## Gallus gallus SSR1, Translocon-associated protein subunit alpha

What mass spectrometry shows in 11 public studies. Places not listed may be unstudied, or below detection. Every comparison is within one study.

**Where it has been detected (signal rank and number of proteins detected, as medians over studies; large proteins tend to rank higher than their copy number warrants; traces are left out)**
- embryonic fibroblasts [#170 of 2300 (1 study)]
- liver [#380 of 3300 (2 studies, 210 to 560)]
- DT40 cells [#550 of 5100 (2 studies, 370 to 740)]
- brain [#870 of 6300 (1 study)]
- midbrain [#1100 of 5800 (1 study)]
- bursa of Fabricius (Gallus gallus with Reticuloendotheliosis virus) [#2400 of 5600 (1 study)]

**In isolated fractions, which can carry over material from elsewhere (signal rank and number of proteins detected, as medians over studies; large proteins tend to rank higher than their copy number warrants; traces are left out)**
- pectoralis major muscle, sarcoplasmic reticulum [#360 of 1700 (1 study)]
- DT40 cells, chromatin [#1400 of 5700 (1 study)]

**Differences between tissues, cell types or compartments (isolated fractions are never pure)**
- Gallus gallus embryo cells | migrasomes (collagen) vs cell body | 4.4-fold higher (n=3)
- Gallus gallus embryo cells | migrasomes (trypsin) vs cell body | 5.1-fold higher (n=2)

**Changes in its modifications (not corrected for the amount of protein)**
- S270 phosphorylation (F1P4F4): chicken embryos (blastoderm) | diapause (cold storage at 16 °C for about a week) vs fresh | 1.4-fold lower (n=3)
- S270 phosphorylation (F1P4F4): chicken embryos (blastoderm) | 4 h incubation at 37.8 °C vs diapause | 1.7-fold higher (n=3)